## CTHT_0021400 Putative thiamin pyrophosphate binding protein in Chaetomium thermophilum [G0S3I7]

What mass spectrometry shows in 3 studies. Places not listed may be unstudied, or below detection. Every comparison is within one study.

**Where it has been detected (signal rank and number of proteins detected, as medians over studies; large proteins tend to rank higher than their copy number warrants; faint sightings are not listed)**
mycelium	rank 62 of 3700 (1 study)
cultured cells	rank 670 of 5000 (1 study)

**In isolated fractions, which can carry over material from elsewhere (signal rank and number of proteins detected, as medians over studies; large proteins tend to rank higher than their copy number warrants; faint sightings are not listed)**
cultured cells, high-molecular-weight SEC fractions	rank 480 of 3000 (1 study)